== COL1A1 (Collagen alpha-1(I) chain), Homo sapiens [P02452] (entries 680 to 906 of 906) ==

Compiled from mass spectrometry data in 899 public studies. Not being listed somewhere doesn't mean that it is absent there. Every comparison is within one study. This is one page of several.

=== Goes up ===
CD44 siRNA knockdown vs control — human Hs578T breast cancer cells — 1.4× (n=3)
replicative senescent vs proliferative cells — human IMR90 lung fibroblasts — 1.6× (n=4)
day 4 vs day 0 of neuronal differentiation — H9 human embryonic stem cells differentiating into induced neurons by NGN2 induction — 12× (n=2)
day 6 vs day 0 of neuronal differentiation — H9 human embryonic stem cells differentiating into induced neurons by NGN2 induction — 6.1× (n=2)
day 8 vs day 0 of neuronal differentiation — H9 human embryonic stem cells differentiating into induced neurons by NGN2 induction — 1.3× (n=2)
FAM134A/B/C and TEX264 quadruple knockout vs wild type — day-12 induced neurons derived from human H9 embryonic stem cells — 1.6× (n=3)
FAM134A/B/C, TEX264 and CCPG1 quintuple knockout vs wild type — day-12 induced neurons derived from human H9 embryonic stem cells — 2× (n=3)
pro-fibrotic conditions (no bFGF, higher seeding density) vs control (bFGF) — decellularized extracellular matrix deposited by iPSC-derived cardiac fibroblasts — 3.5× (n=3)
day 60 vs day 5 of maturation, wild type — human iPSC-derived cardiomyocytes — 3.1× (n=3)
day 60 vs day 5 of maturation, cTnC D65A mutant — human iPSC-derived cardiomyocytes — 21× (n=3)
HTT antisense oligonucleotide vs non-targeting control antisense oligonucleotide — human iPSC-derived cortical neurons — quantified only in HTT ASO (n=5)
iPSC-derived endothelial cells (day 21) vs undifferentiated iPSCs — human iPSC-derived endothelial cells vs human induced pluripotent stem cells — 11× (n=3)
day 17 of differentiation vs day 0 — human induced pluripotent stem cells differentiated into keratinocytes in culture — 5× (n=5)
day 3 vs day 0 of doxycycline-induced NGN3 differentiation — human NGN3-inducible iPSC-derived neurons (NGN3m line) differentiated in culture — quantified only in Day 3 (n=3)
day 4 of differentiation vs day 0 iPSCs — human Ff-I01 iPSCs differentiated into hepatocyte-like cells in 2D culture — 4.1× (n=2)
day 13 of differentiation vs day 0 iPSCs — human Ff-I01 iPSCs differentiated into hepatocyte-like cells in 2D culture — 7.8× (n=3)
day 17 of differentiation vs day 0 iPSCs — human Ff-I01 iPSCs differentiated into hepatocyte-like cells in 2D culture — 6× (n=2)
day 21 of differentiation vs day 0 iPSCs — human Ff-I01 iPSCs differentiated into hepatocyte-like cells in 2D culture — 6.5× (n=3)
day 34 vs day 22 of differentiation — kidney organoids differentiated from human induced pluripotent stem cells — 8.5× (n=3)
differentiation day 2 (48 h) vs proliferating myoblasts (day -1) — immortalized human KM155C25 skeletal muscle satellite cells — 1.7× (n=3)
differentiation day 3 (72 h) vs proliferating myoblasts (day -1) — immortalized human KM155C25 skeletal muscle satellite cells — 2.1× (n=3)
differentiation day 4 (96 h) vs proliferating myoblasts (day -1) — immortalized human KM155C25 skeletal muscle satellite cells — 2× (n=3)
lymphocyte-rich hepatocellular carcinoma vs adjacent normal tissue — formalin-fixed paraffin-embedded liver tissue from patients with hepatocellular carcinoma — 1.9× (n=13)
severe alcohol-related hepatitis vs healthy liver — RIPA-soluble protein fraction of human liver tissue — 6.6× (n=11)
alcohol-related cirrhosis vs healthy liver — RIPA-soluble protein fraction of human liver tissue — 3.7× (n=11)
severe alcohol-related hepatitis vs healthy liver — RIPA-insoluble protein fraction of human liver tissue — 3.4× (n=11)
TGFb vs serum-free medium alone — human LX2 hepatic stellate cells — 2.4× (n=3)
TGF-β1 vs untreated — human LX-2 hepatic stellate cell line lysates — 2.9× (n=6)
TGF-β1 vs untreated — conditioned medium of human LX-2 hepatic stellate cell line — 3.5× (n=4)
talazoparib (50 nM, 48 h) vs DMSO — human MEL202 uveal melanoma cells with SF3B1 R625G mutation — 1.3× (n=3)
doxycycline-induced EWSR1-FLI1 knockdown vs untreated — human MHH-ES-1 Ewing sarcoma cells with doxycycline-inducible EWSR1-FLI1 shRNA — 2.9× (n=3)
day 10 vs day 1 of differentiation, without IGF1 — primary human myotubes differentiated in culture from skeletal muscle myoblasts in serum-free medium — 1.7× (n=4)
day 10 vs day 1 of differentiation, with IGF1 — primary human myotubes differentiated in culture from skeletal muscle myoblasts in serum-free medium — 2.7× (n=4)
TGFb1 (20 ng/ml, 5 h) vs untreated, both with control siRNA — conditioned medium of immortalized Duchenne muscular dystrophy human myotubes — 2.9× (n=3)
TGFb1 (20 ng/ml, 5 h) vs untreated, both with SETDB1 knockdown — conditioned medium of immortalized Duchenne muscular dystrophy human myotubes — 1.8× (n=3)
BCL2 inhibitor (72 h) vs DMSO — human high-grade serous ovarian cancer cells — 2.5× (n=3)
acinar cell carcinoma vs normal — formalin-fixed paraffin-embedded pancreas tissue from people — 2.5× (n=9)
pancreatic ductal adenocarcinoma vs normal — formalin-fixed paraffin-embedded pancreas tissue from people — 3× (n=9)
crenolanib vs PDGFB — conditioned medium of human pancreatic stellate cells — 1.5× (n=3)
signet ring carcinoma cells vs non-cancerous epithelial cells — laser-microdissected cells from formalin-fixed prostate tissue of a patient with signet ring cell carcinoma — 2.5× (n=3)
STAU1 knockdown vs control — human RD embryonal rhabdomyosarcoma cells — 5.1× (n=3)
CTCF degradation by IAA (48 h) vs untreated — human SEM B-cell acute lymphoblastic leukemia cells carrying an auxin-inducible degron on CTCF — 1.9× (n=3)
DOT1L inhibitor plus EZH2 inhibitor vs DMSO — human SU-DHL-6 diffuse large B cell lymphoma cells — quantified only in Combination (n=4)
hypoxia vs normoxia, both at pH 7.4 — human SW1222 colorectal cancer cells — 2× (n=3)
hypoxia vs normoxia, both at pH 6.4 — human SW1222 colorectal cancer cells — 1.5× (n=3)
hypospermatogenesis vs obstructive azoospermia with normal spermatogenesis — formalin-fixed paraffin-embedded testis biopsies from men with azoospermia — 1.9× (n=9)
Sertoli cell only syndrome vs obstructive azoospermia with normal spermatogenesis — formalin-fixed paraffin-embedded testis biopsies from men with azoospermia — 2.4× (n=9)
Semliki Forest virus infection vs mock — human THP-1 cells — 1.9× (n=4)
MVA infection (12 h) vs mock-infected (12 h) — PMA-differentiated human THP-1 macrophages — 2.9× (n=2)
MVA infection with cytosine arabinoside (12 h) vs mock-infected (12 h) — PMA-differentiated human THP-1 macrophages — 2.8× (n=2)
PMA-differentiated M0 macrophages vs undifferentiated THP-1 monocytes — PMA-differentiated human THP-1 macrophages vs human THP-1 cells — 1.6× (n=3)
tRNALeu(TAA) transfection vs no tRNA, both with 100 nM camptothecin — human TOV-112D ovarian cancer cells treated with transfection reagent — 2.2× (n=3)
Bardoxolone vs DMSO — human U2OS cells — 2× (n=4)
fibroid vs myometrium — uterine fibroid tissue from women undergoing surgery vs uterine myometrium tissue from women undergoing surgery for uterine fibroids — 1.5× (n=39)
osteoblastic vs osteolytic prostate cancer bone metastasis — decalcified lumbar vertebral cancellous bone from human cadavers — 1.9× (n=14)
MS chronic inactive lesion vs control white matter — laser-microdissected formalin-fixed post-mortem human brain tissue — 11× (n=3)
MS chronic inactive lesion vs MS periplaque white matter — laser-microdissected formalin-fixed post-mortem human brain tissue — 4.6× (n=3)

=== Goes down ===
HSL siRNA knockdown vs control GFP siRNA — conditioned medium of human adipocytes differentiated in culture from adipose-derived stem cells — 2.5× (n=8)
adrenocortical tumour vs normal adrenal tissue — adrenal gland tissue from children — 7× (n=32)
about 26 weeks vs about 20 weeks of gestation — albumin-depleted amniotic fluid from pregnant women — 2× (n=7)
about 31-33 weeks vs about 20 weeks of gestation — albumin-depleted amniotic fluid from pregnant women — 3.7× (n=7)
about 31-33 weeks vs about 26 weeks of gestation — albumin-depleted amniotic fluid from pregnant women — 1.8× (n=7)
term vs second trimester gestation — extracellular vesicles isolated from human amniotic fluid — 4.5× (n=6)
dexamethasone vs no dexamethasone, both with cytokines — culture medium of human articular cartilage explants — 17× (n=3, technical repeats)
EBV infection (7 days) vs uninfected — primary B cells isolated from human peripheral blood and cultured — 4.2× (n=3)
EBV infection (14 days) vs uninfected — primary B cells isolated from human peripheral blood and cultured — 5.1× (n=3)
rare dermatological genetic disease patients vs control patients — blood plasma from adult human patients with a rare dermatological genetic disease vs blood plasma from adult human control patients — 2.5× (n=5)
gastric carcinoma after surgery vs healthy controls — low molecular weight protein fraction of human serum — 2× (n=13)
COVID-19 patients vs healthy controls — high-abundance-protein-depleted serum from adult humans — 1.4× (n=7)
12 months of age vs 3 months of age — serum from infants in a mother-infant cohort — 2.6× (n=22)
CHIR99021 vs untreated — concentrated conditioned medium of human bone marrow-derived multipotent stromal cells cultured in serum-free medium — 2.2× (n=4)
CHIR99021 plus IFN-gamma vs untreated — concentrated conditioned medium of human bone marrow-derived multipotent stromal cells cultured in serum-free medium — 2.7× (n=4)
CHIR99021 plus IFN-gamma vs IFN-gamma alone — concentrated conditioned medium of human bone marrow-derived multipotent stromal cells cultured in serum-free medium — 2× (n=4)
ischemia vs 20% oxygen — cultured human bone marrow mesenchymal stem cells — 9× (n=3)
ulipristal acetate (12 weeks) vs before treatment — laser-capture microdissected lobular epithelium and peri-lobular stroma from breast tissue of premenopausal women — 2.1× (n=4)
1% blood spike-in vs no blood — cerebrospinal fluid from human donors — 3.1× (n=4)
doxycycline-induced EWSR1-ERG knockdown vs untreated — human CHLA-25 Ewing sarcoma cells with doxycycline-inducible EWSR1-ERG shRNA — 2× (n=3)
colon tumour vs non-tumour mucosa — extracellular vesicles isolated from the interstitium of human colon tissue — 4.7× (n=10)
colorectal cancer tumor vs adjacent normal tissue — colon tissue from colorectal cancer patients — 3.7× (n=45)
cortical organoids (IDMA medium) vs undifferentiated iPSCs — 10-week cortical organoids differentiated from human induced pluripotent stem cells vs human induced pluripotent stem cells (UCLiOO017-A-1 line) — quantified only in iPSC (n=3)
everolimus vs DMSO — CT5-3hTERT cancer-associated fibroblast spheroids — 2× (n=3)
P2 + P5 peptides vs untreated — secreted proteins in serum-free culture supernatant of primary human dermal fibroblasts — 2.9× (n=3)
100 µM vemurafenib vs DMSO control (1 h) — cultured human dermal microvascular endothelial cells from foreskin — 1.8× (n=3)
rosiglitazone vs solvent control — adipocytes differentiated in culture from stromal vascular fraction cells of human subcutaneous adipose tissue — 4.5× (n=7)
Sendai virus (8 h) vs uninfected — human fibroblast cells — 1.4× (n=2)
HSV-1 RF (3 h) vs mock — nuclear fraction of primary human foreskin fibroblasts — 5.6× (n=3)
10 uM niclosamide vs DMSO — human foreskin fibroblasts (HFF) — 2.2× (n=3, technical repeats)
HSV-1 infection 36 h vs 0 h — human gingival fibroblasts cultured in vitro — 3.2× (n=3)
HSV-1 infection 48 h vs 0 h — human gingival fibroblasts cultured in vitro — 3.7× (n=3)
HSV-1 infection 72 h vs 0 h — human gingival fibroblasts cultured in vitro — 3.2× (n=3)
5 µM FRB44 vs untreated — patient-derived GNS166 glioma stem cells cultured as adherent neural stem cell cultures — 2.1× (n=4)
testosterone, follistatin and myokine cocktail combined vs untreated — human embryonic stem cell-derived skeletal muscle myotubes (GENEA016 line) differentiated in culture — 2× (n=3)
follistatin vs untreated — human embryonic stem cell-derived skeletal muscle myotubes (GENEA016 line) differentiated in culture — 2.3× (n=3)
HCMV infection (48 h) vs mock, in wild-type cells — human HFF-1 foreskin fibroblasts — 21× (n=4)
HCMV infection (72 h) vs mock, in wild-type cells — human HFF-1 foreskin fibroblasts — 25× (n=4)
HCMV infection (48 h) vs mock, in ZAP knockout cells — human HFF-1 foreskin fibroblasts — 17× (n=4)
HCMV infection (72 h) vs mock, in ZAP knockout cells — human HFF-1 foreskin fibroblasts — 31× (n=4)
monkeypox virus infection (12 h) vs mock infection (12 h) — human HFF-1 foreskin fibroblast cells — 3× (n=5)
monkeypox virus infection (24 h) vs mock infection (24 h) — human HFF-1 foreskin fibroblast cells — 16× (n=5)
vaccinia virus 6 h vs 18 h mock — human HFFF-TERT fibroblasts — 2.3× (n=3)
vaccinia virus 8 h vs 18 h mock — human HFFF-TERT fibroblasts — 2.8× (n=3)
vaccinia virus 12 h vs 18 h mock — human HFFF-TERT fibroblasts — 4.3× (n=3)
vaccinia virus 18 h vs 18 h mock — human HFFF-TERT fibroblasts — 5.7× (n=3); this study has 2 more such comparisons
MVA infection (8 h) vs mock-infected — human HFFF-TERT telomerase-immortalised foreskin fibroblasts — 5.1× (n=2)
MVA infection (12 h) vs mock-infected — human HFFF-TERT telomerase-immortalised foreskin fibroblasts — 6.4× (n=2)
MVA infection (18 h) vs mock-infected — human HFFF-TERT telomerase-immortalised foreskin fibroblasts — 5.9× (n=2)
MVA infection with cytosine arabinoside (18 h) vs mock-infected — human HFFF-TERT telomerase-immortalised foreskin fibroblasts — 6.2× (n=2)
heat-inactivated MVA (18 h) vs mock-infected — human HFFF-TERT telomerase-immortalised foreskin fibroblasts — 4.9× (n=2)
narciclasine (24 h) vs DMSO — human HMC3 microglial cells — 12× (n=3)
Torin2 (24 h) vs DMSO — human HMC3 microglial cells — 16× (n=3)
ADAM15 siRNA knockdown vs non-targeting control siRNA — serum-free conditioned medium of human HTB94 chondrosarcoma cells — 2.5× (n=3)
Inflachromene (5 days) vs untreated — proliferative early-passage human IMR90 lung fibroblasts — 3.3× (n=3)
DMAG-17 (3 days) vs untreated — proliferative early-passage human IMR90 lung fibroblasts — 1.9× (n=3)
serum starvation (0.01% FBS, 1 day) vs complete medium — proliferative early-passage human IMR90 lung fibroblasts — 1.6× (n=3)
hydrogen peroxide (2 h, lysed 24 h later) vs untreated — proliferative early-passage human IMR90 lung fibroblasts — 4.5× (n=3)
8 uM Bortezomib (4 h) vs untreated, proliferative cells — human IMR90 lung fibroblasts — 2.9× (n=4)
8 uM Bortezomib (4 h) vs untreated, senescent cells — human IMR90 lung fibroblasts — 3.2× (n=4)
day 12 vs day 0 of neuronal differentiation — H9 human embryonic stem cells differentiating into induced neurons by NGN2 induction — 2.1× (n=2)
iPSC 201B7 vs parental dermal fibroblasts — human induced pluripotent stem cells 201B7 vs human dermal fibroblasts HDF1388 in culture — 39× (n=3)
passage 0 vs day 17 of differentiation — human induced pluripotent stem cells differentiated into keratinocytes in culture — 2.2× (n=5)
day 5 vs day 3 of doxycycline-induced NGN3 differentiation — human NGN3-inducible iPSC-derived neurons (NGN3m line) differentiated in culture — 2.9× (n=3)
day 9 of differentiation vs day 0 iPSCs — human Ff-I01 iPSCs differentiated into hepatocyte-like cells in 2D culture — 1.4× (n=3)
50 µM forskolin (24 h) vs ethanol solvent control — human KGN granulosa tumor cells — 1.6× (n=3)
25% cell-free amniotic fluid vs serum-free medium alone — human LX2 hepatic stellate cells — 2.8× (n=3)
A-83-01 vs no inhibitor, both with TGFb — human LX2 hepatic stellate cells — 1.6× (n=3)
25% cell-free amniotic fluid vs none, both with TGFb — human LX2 hepatic stellate cells — 4.1× (n=3)
classical Hodgkin lymphoma cells vs small lymphocytic lymphoma cells — laser-microdissected cells from FFPE lymph node tissue of a patient with composite lymphoma — 2.1× (n=4, technical repeats)
palbociclib (7 days) vs DMSO — serum-free culture medium of human MDA-MB-231 breast cancer cells — 1.6× (n=3)
TR-57 (150 nM, 48 h) vs DMSO vehicle — human MDA-MB-231 triple-negative breast cancer cells — 5× (n=11)
baicalein vs control, both stimulated with TGF-β1 — human MRC-5 lung fibroblast cells — 2.2× (n=3)
differentiation medium vs proliferation medium — immortalized human skeletal muscle cells (7304.1 line) in differentiation medium vs immortalized human skeletal muscle cells (7304.1 line) in proliferation medium — 2.1× (n=3)
RMC-7977 (168 h) vs DMSO — human PANC-1 pancreatic cancer cells — 4× (n=3)
SHP099 vs DMSO — conditioned medium of human pancreatic stellate cells — 1.8× (n=3)
prostate cancer (all five grades pooled) vs benign prostatic hyperplasia — prostate tissue from men after radical prostatectomy — 15× (n=5)
hypoxia (1% O2, 24 h) vs normoxia (20% O2, 24 h) — primary proximal tubular epithelial cells cultured from human kidney — 1.6× (n=3)
48 h after enzymatic dissociation vs undissociated monolayer — human induced pluripotent stem cell-derived retinal pigment epithelium monolayers — 1.4× (n=3)
enlarged cells vs contact-inhibited cells, both in palbociclib for 6 days — human RPE1 cells arrested in G1 with palbociclib — 5.5× (n=3)
10 µM TBBPA vs DMSO (8 days) — in vitro differentiated human SGBS adipocytes — 8.8× (n=4)
10 µM TCBPA vs DMSO (8 days) — in vitro differentiated human SGBS adipocytes — 1.6× (n=4)
retinoic acid in 10% FBS for 6 days vs undifferentiated — human SH-SY5Y neuroblastoma cells — 1.8× (n=3)
retinoic acid then retinoic acid plus TPA in 10% FBS for 6 days vs undifferentiated — human SH-SY5Y neuroblastoma cells — 1.9× (n=3)
retinoic acid in 3% FBS for 6 days vs undifferentiated — human SH-SY5Y neuroblastoma cells — 2.5× (n=3)
differentiation for 10 days vs undifferentiated, wild type — human SH-SY5Y neuroblastoma cells — 1.8× (n=3)
psoriatic lesional skin vs healthy skin — skin biopsies of human volunteers and psoriasis patients — 3.6× (n=5)
2 days after wounding vs 1 day after wounding — full-thickness skin biopsies from leg wounds of healthy older adults — 2.3× (n=14)
7 days after wounding vs 1 day after wounding — full-thickness skin biopsies from leg wounds of healthy older adults — 2.9× (n=14)
MPP8 knockout vs non-targeting control — human SK-N-BE2 neuroblastoma cells expressing Cas9 — 1.5× (n=3)
Japanese encephalitis virus infection vs mock — human SK-N-SH neuroblastoma cells — 5.4× (n=3)
West Nile virus infection vs mock — human SK-N-SH neuroblastoma cells — 2.2× (n=3)
4 days vs 0 min of differentiation — human pluripotent stem cells differentiating into cerebral organoids — 5.8× (n=4)
8 days vs 0 min of differentiation — human pluripotent stem cells differentiating into cerebral organoids — 3× (n=4)
MZ1-resistant vs parental — human SUM159 breast cancer cells — 1.6× (n=4)
GPX1 shRNA knockdown vs non-targeting control shRNA — human T-5H-FC#1 myxoid liposarcoma model cells transduced with lentiviral shRNA, grown as adherent monolayer cultures — 2.3× (n=3)
TNF plus cycloheximide (24 h) vs before treatment — culture supernatant of human THP-1 cells — 3.7× (n=4)
2% DMSO vs N2B27 medium without DMSO — human naive pluripotent stem cells differentiated in 2D culture toward trophectoderm — 3.5×
H2O2 (20 min) vs untreated — chromatin fraction of human U2OS cells — 1.5× (n=4)
H2O2 (60 min) vs untreated — chromatin fraction of human U2OS cells — 2.4× (n=4)
IFN-γ (24 h) vs untreated control at 24 h — human U-2 OS osteosarcoma cells — 2.1× (n=3)
EL133 vs Bardoxolone — human U2OS cells — 1.8× (n=4)
TBXT-inhibiting DARPin D4 vs control DARPin E3_5, both with non-targeting sgRNA — human UM-Chor1 chordoma cells expressing Cas9 — quantified only in control (n=3)
reconditioning with whole blood vs decellularized — tissue-engineered human veins — 2.1× (n=15)
miR-141 overexpression vs scrambled control — human WPMY-1 prostate stromal cells — 2× (n=3)

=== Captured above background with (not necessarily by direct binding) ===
NCAP-GFP-His pull-down vs GFP-His alone, both untreated — anti-His pull-downs from human A549 lung carcinoma cells transfected with GFP-His-tagged constructs — quantified only in NCAP, untreated (n=3)
sHA1 pull-down vs biotin alone — pull-downs with NeutrAvidin beads from lysates of human bone marrow stromal cells — 3× (n=5)
ppsHA pull-down vs biotin alone — pull-downs with NeutrAvidin beads from lysates of human bone marrow stromal cells — 3.6× (n=5)
nanoparticle set A enrichment vs no nanoparticles — human cerebrospinal fluid peptides in the flow-through of mixed-mode anion exchange glycopeptide enrichment — 7.1× (n=2)
guanidine-extracted ECM-enriched fraction vs tissue lysis buffer soluble fraction — engineered vascular tissues (fibrin-based 3D hydrogels) from primary human aortic smooth muscle cells, deglycosylated — 19× (n=7)
PRSS35-BirA-HA induced with doxycycline vs uninduced vehicle control — streptavidin pull-downs from human primary fibroblasts expressing PRSS35-BirA-HA — quantified only in Dox PRSS35-BirA (n=3)
VPS72 antibody IP vs GFP antibody IP — native mononucleosome chromatin immunoprecipitates from human HEK293T cells — quantified only in VPS72 IP (n=2)
PRICKLE2 miniTurboID vs miniTurboID alone — streptavidin pull-downs of biotinylated proteins from human HEK293 T-REx cells expressing miniTurboID-V5 — 5.6× (n=5)
PRICKLE3 miniTurboID vs miniTurboID alone — streptavidin pull-downs of biotinylated proteins from human HEK293 T-REx cells expressing miniTurboID-V5 — 3.9× (n=5)
IFNAR1-TurboID vs Lyn11-GFP-TurboID, no IFN-α2 — streptavidin pull-downs of biotinylated proteins from human MRC-5/hTERT lung fibroblasts expressing TurboID fusions — 8.5× (n=2)
IFNAR1-TurboID vs Lyn11-GFP-TurboID, both with IFN-α2 for 20 min — streptavidin pull-downs of biotinylated proteins from human MRC-5/hTERT lung fibroblasts expressing TurboID fusions — 7.7× (n=3)
IFNAR1-TurboID vs Lyn11-GFP-TurboID, both with IFN-α2 for 60 min — streptavidin pull-downs of biotinylated proteins from human MRC-5/hTERT lung fibroblasts expressing TurboID fusions — 11× (n=3)
IRF9-TurboID vs TurboID-GFP, both with IFN-α2 for 20 min — streptavidin pull-downs of biotinylated proteins from human MRC-5/hTERT lung fibroblasts expressing TurboID fusions — 5.7× (n=3)
3D spheres enriched for cancer stem cells vs adherent 2D culture — primary high-grade serous ovarian cancer cells derived from patient ascites and cultured ex vivo — 2× (n=10)
FOSL1 pull-down vs control IgG — anti-FOSL1 immunoprecipitates from in vitro differentiated human Th17 cells derived from umbilical cord blood naive CD4+ T cells — quantified only in FOSL1 IP (n=3)

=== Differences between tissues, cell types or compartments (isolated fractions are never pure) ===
embryonal carcinoma cells vs foreskin fibroblasts — Homo sapiens — 46× lower (n=3)
late vs early endosomes, infected without amphotericin B — Homo sapiens A549 cells — 2× higher (n=3)
amniotic mesenchymal stem cell medium vs amniotic epithelial cell medium — Homo sapiens culture medium — 67× higher (n=3)
heparin cation exchange peak vs protein extract — guanidine-HCl extracts of thoracic aortic aneurysm tissue from patients — 4.1× higher (n=4)
EV-rich SEC fraction vs bulk protein SEC fraction — Homo sapiens ascites — 26× higher (n=12)
density fraction 4 (endo-lysosomal-enriched EVs) vs fraction 1 (plasma membrane-enriched EVs) — extracellular vesicles isolated by density gradient from postmortem brain tissue of individuals with Alzheimer's disease — 5.9× higher (n=8)
density fraction 7 (mitochondria-enriched EVs) vs fraction 4 (endo-lysosomal-enriched EVs) — extracellular vesicles isolated by density gradient from postmortem brain tissue of individuals with Alzheimer's disease — 5.3× higher (n=8)
immune-enriched vs tumor-enriched cellular neighborhood — archival FFPE triple-negative breast cancer tissue, laser-microdissected cellular neighborhoods — 19× lower (n=4)
CAF secretome vs colorectal cancer cell secretome — Homo sapiens culture medium — 8.7× higher (n=9)
cancer-associated fibroblasts vs cancer cell lines — Homo sapiens — 60× higher (n=3)
P1 subpopulation vs unfractionated bulk sEVs — Homo sapiens cardiac progenitor cells extracellular vesicles — 40× lower (n=4)
P3 subpopulation vs unfractionated bulk sEVs — Homo sapiens cardiac progenitor cells extracellular vesicles — 3.6× lower (n=4)
P1 vs P2 subpopulation — small extracellular vesicles from human cardiac progenitor cell cultures, SEC-separated — 61× lower (n=4)
P3 vs P2 subpopulation — small extracellular vesicles from human cardiac progenitor cell cultures, SEC-separated — 6.1× lower (n=4)
artery vs adjacent parenchyma, non-demented control — Homo sapiens — quantified only in Control artery (n=4)
isolated cerebral vessels vs bulk cortical tissue — cortical brain tissue of healthy adult humans — 28× higher (n=4)
cultured fibroblasts vs cultured keratinocytes — Homo sapiens — 84× higher (n=5)
embryonic stem cells vs foreskin fibroblasts — Homo sapiens — quantified only in Fibroblasts (n=3)
FOXJ1-positive vs FOXJ1-negative epithelium — laser-microdissected epithelial cells from human fallopian tube lesions and high-grade serous carcinoma — 2.2× lower (n=25)
fibroblasts vs embryonic stem cells — Homo sapiens — 9.6× higher (n=3)
fibroblastic focus vs adjacent alveoli — Homo sapiens — 8.3× higher (n=6)
fibroblastic foci vs IPF alveoli — laser-capture microdissected formalin-fixed lung tissue from humans — 13× higher (n=12)
fibroblasts vs iPSCs — Homo sapiens — 22× higher (n=3)
foreskin fibroblasts vs H9 embryonic stem cells — Homo sapiens — 7.5× higher (n=3)
foreskin fibroblasts vs HS980 embryonic stem cells — Homo sapiens — 6.5× higher (n=3)
tumor cell regions vs cancer-associated fibroblast regions — Homo sapiens — 25× lower (n=3)
red HAVOC partition vs bulk section — FFPE IDH-wild-type glioblastoma tissue sections — 3.4× lower (n=3)
hepatic stellate cells vs hepatocytes — Homo sapiens — 1100× higher (n=3)
neurites vs somata, wild-type ZNF804A — Homo sapiens iPSC-derived cortical neurons — 3.9× lower (n=5)
liver sinusoidal endothelial cells vs hepatocytes — Homo sapiens — 53× higher (n=3)
blood vessels vs alveoli — laser-microdissected formalin-fixed paraffin-embedded lung sections from people with idiopathic pulmonary fibrosis — 8× higher (n=3)
extracellular vesicle fraction vs soluble factor fraction — serum-free conditioned medium of human MRC5 lung fibroblasts — 13× higher (n=5)
islets vs exocrine tissue, non-pregnant — Homo sapiens — 1.8× lower (n=6)
stroma vs tumor epithelium — Homo sapiens — 15× higher (n=15)
PC3 vs 22RV1 cells, both vehicle controls in full medium — Homo sapiens — 2.5× lower (n=2)
red blood cells vs dermal interstitial fluid — Homo sapiens — 2.7× lower (n=5)
skull vs pelvis — Homo sapiens — 19× higher (n=15)
skull vs vertebra — Homo sapiens — 28× higher (n=15)
tumor cell compartment vs stroma compartment, primary tumor — Homo sapiens — 11× lower (n=12)
subacromial bursa vs supraspinatus tendon — Homo sapiens — 2.9× lower (n=7)
fibroblast-like synoviocytes vs mesenchymal stromal cells — Homo sapiens — 6.9× lower (n=5)
extracellular vesicles vs whole cell lysate — Homo sapiens trophectoderm stem cells — 2.5× lower (n=6)
visceral vs subcutaneous adipose tissue — Homo sapiens — 1.9× lower (n=32)
whole adipose tissue vs stromal vascular fraction — Homo sapiens — 9.5× higher (n=7)
white matter vs cortex in control brain — laser-microdissected formalin-fixed post-mortem human brain tissue — 6.6× higher (n=3)

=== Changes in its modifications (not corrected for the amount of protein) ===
S176 phosphorylation (P02452): differentiated adipocytes (solvent) vs preadipocytes — differentiated human SGBS adipocytes at day 12 vs human SGBS preadipocytes — 2.4× lower (n=4)
S363 phosphorylation (P02452): mavacamten vs DMSO control — human cardiac organoids derived from pluripotent stem cells in culture — 5× lower (n=4)
S363 phosphorylation (P02452): nifedipine vs DMSO control — human cardiac organoids derived from pluripotent stem cells in culture — 3.4× lower (n=4)
S991 phosphorylation (P02452): 2 µM rosiglitazone vs solvent control — differentiated human SGBS adipocytes at day 12 — 4.6× lower (n=4)
S991 phosphorylation (P02452): differentiated adipocytes (solvent) vs preadipocytes — differentiated human SGBS adipocytes at day 12 vs human SGBS preadipocytes — 3× higher (n=4)